Proteins from human SH-SY5Y cell extract captured by immobilized ubiquitin versus empty beads

Ubiquitin is a small protein attached to other proteins to signal degradation by the proteasome and many other fates. It is recognized by activating (E1), conjugating (E2) and ligating (E3) enzymes, by deubiquitinases and by proteasome receptors. Recombinant Strep-tagged ubiquitin was immobilized and incubated with SH-SY5Y neuroblastoma cell extract, and bound proteins were compared with empty beads by label-free mass spectrometry.

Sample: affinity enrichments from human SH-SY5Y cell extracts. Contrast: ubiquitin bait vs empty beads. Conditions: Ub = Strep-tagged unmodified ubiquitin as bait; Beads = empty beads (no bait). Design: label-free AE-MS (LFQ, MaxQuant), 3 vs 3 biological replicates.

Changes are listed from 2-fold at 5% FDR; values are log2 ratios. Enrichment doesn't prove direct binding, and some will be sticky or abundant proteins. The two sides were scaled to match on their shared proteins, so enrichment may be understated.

Of 849 proteins tested, 83 were enriched.

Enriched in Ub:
symbol,description,log2 ratio,same direction in
OTUB1,Ubiquitin thioesterase OTUB1,+13.5,3/3
UBA6,Ubiquitin-like modifier-activating enzyme 6,+13.2,3/3
USP5,Ubiquitin carboxyl-terminal hydrolase 5,+11.7,3/3
UBR2,E3 ubiquitin-protein ligase UBR2,+9.9,3/3
UBA1,Ubiquitin-like modifier-activating enzyme 1,+9.0,3/3
USP11,Ubiquitin carboxyl-terminal hydrolase 11,+8.8,3/3
UCHL1,Ubiquitin carboxyl-terminal hydrolase isozyme L1,+8.6,3/3
TOM1L2,TOM1-like protein 2,+8.0,3/3
RAD18,E3 ubiquitin-protein ligase RAD18,+7.7,3/3
WRNIP1,ATPase WRNIP1,+7.7,3/3
USP14,Ubiquitin carboxyl-terminal hydrolase 14,+7.1,3/3
UBE2K,Ubiquitin-conjugating enzyme E2 K,+7.0,3/3
TCAF1,TRPM8 channel-associated factor 1,+7.0,3/3
UBE3C,Ubiquitin-protein ligase E3C,+6.7,3/3
HUWE1,E3 ubiquitin-protein ligase HUWE1,+6.5,3/3
UBR5,E3 ubiquitin-protein ligase UBR5,+6.2,3/3
UBE2N/UBE2NL,Ubiquitin-conjugating enzyme E2 N,+6.1,3/3
PSMD12,26S proteasome non-ATPase regulatory subunit 12,+5.8,3/3
BRCC3,Lys-63-specific deubiquitinase BRCC36,+5.8,3/3
UBR4,E3 ubiquitin-protein ligase UBR4,+5.6,3/3
PSMC2,26S proteasome regulatory subunit 7,+5.4,3/3
PSMC1,26S proteasome regulatory subunit 4,+5.3,3/3
PSMD14,26S proteasome non-ATPase regulatory subunit 14,+5.3,3/3
UBE2L3/UBE2L5,Ubiquitin-conjugating enzyme E2 L3,+5.3,3/3
PSMC6,26S proteasome regulatory subunit 10B,+5.3,3/3
PSMD3,26S proteasome non-ATPase regulatory subunit 3,+5.1,3/3
HERC4,Probable E3 ubiquitin-protein ligase HERC4,+5.0,3/3
PSMD6,26S proteasome non-ATPase regulatory subunit 6,+4.9,3/3
PSMD13,26S proteasome non-ATPase regulatory subunit 13,+4.8,3/3
PSMC4,26S proteasome regulatory subunit 6B,+4.8,3/3
PSMD8,26S proteasome non-ATPase regulatory subunit 8,+4.8,3/3
PSMC5,26S proteasome regulatory subunit 8,+4.8,3/3
PSMC3,26S proteasome regulatory subunit 6A,+4.6,3/3
PSMD7,26S proteasome non-ATPase regulatory subunit 7,+4.5,3/3
PSMD2,26S proteasome non-ATPase regulatory subunit 2,+4.4,3/3
PSMD1,26S proteasome non-ATPase regulatory subunit 1,+4.4,3/3
PSMD11,26S proteasome non-ATPase regulatory subunit 11,+4.3,3/3
UCHL5,Ubiquitin carboxyl-terminal hydrolase isozyme L5,+4.3,3/3
UBR3,E3 ubiquitin-protein ligase UBR3,+4.2,3/3
PSMD4,26S proteasome non-ATPase regulatory subunit 4,+4.1,3/3
BAG6,Large proline-rich protein BAG6,+4.0,3/3
ADRM1,Proteasomal ubiquitin receptor ADRM1,+3.7,3/3
HIP1,Huntingtin-interacting protein 1,+3.6,3/3
RNF20,E3 ubiquitin-protein ligase BRE1A,+3.0,3/3
PSMD5,26S proteasome non-ATPase regulatory subunit 5,+2.7,3/3
SQSTM1,Sequestosome-1,+2.1,3/3
RNF40,E3 ubiquitin-protein ligase BRE1B,+1.9,3/3
SCAMP3,Secretory carrier-associated membrane protein 3,+1.6,3/3
GET3,ATPase GET3,+1.3,3/3

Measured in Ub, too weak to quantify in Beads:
symbol,description,replicates detected
UBE2D2,Ubiquitin-conjugating enzyme E2 D2,3/3
USP3,Ubiquitin carboxyl-terminal hydrolase 3,3/3
UCHL3,Ubiquitin carboxyl-terminal hydrolase isozyme L3,3/3
HDAC6,Protein deacetylase HDAC6,3/3
HECTD1,E3 ubiquitin-protein ligase HECTD1,3/3
USP15,Ubiquitin carboxyl-terminal hydrolase 15,3/3
RNF25,E3 ubiquitin-protein ligase RNF25,3/3
PEG10,Retrotransposon-derived protein PEG10,3/3
RNF31,E3 ubiquitin-protein ligase RNF31,3/3
UBE2E1,Ubiquitin-conjugating enzyme E2 E1,3/3
BABAM1,BRISC and BRCA1-A complex member 1,3/3
UBE3A,Ubiquitin-protein ligase E3A,3/3
USP4,Ubiquitin carboxyl-terminal hydrolase 4,3/3
RIOK3,Serine/threonine-protein kinase RIO3,3/3
RABGEF1,Rab5 GDP/GTP exchange factor,3/3
NEDD4,E3 ubiquitin-protein ligase NEDD4,3/3
BABAM2,BRISC and BRCA1-A complex member 2,3/3
TRAF2,TNF receptor-associated factor 2,3/3
HERC3,Probable E3 ubiquitin-protein ligase HERC3,3/3
USP16,Ubiquitin carboxyl-terminal hydrolase 16,3/3
RNF216,E3 ubiquitin-protein ligase RNF216,3/3
UIMC1,BRCA1-A complex subunit RAP80,3/3
ABRAXAS2,BRISC complex subunit Abraxas 2,3/3
UBE2G1,Ubiquitin-conjugating enzyme E2 G1,3/3
SHARPIN,Sharpin,3/3
RLIM,E3 ubiquitin-protein ligase RLIM,3/3
ABHD10,"Palmitoyl-protein thioesterase ABHD10, mitochondrial",3/3
UBE2J2,Ubiquitin-conjugating enzyme E2 J2,3/3
CUL3,Cullin-3,3/3
UBE2S,Ubiquitin-conjugating enzyme E2 S,3/3
CDC34,Ubiquitin-conjugating enzyme E2 R1,3/3
URGCP,Up-regulator of cell proliferation,3/3
TOLLIP,Toll-interacting protein,3/3
UBE2O,(E3-independent) E2 ubiquitin-conjugating enzyme,3/3

The ubiquitin system dominates the captured proteins. Both ubiquitin E1 enzymes (UBA1, UBA6) are present, along with E2s such as UBE2K, UBE2N, UBE2L3 and UBE2D2 and HECT and N-recognin E3s (HUWE1, UBR2, UBR4, UBR5, UBE3C). Many deubiquitinases (OTUB1, USP5, USP14, UCHL1) and 26S proteasome regulatory subunits are also captured.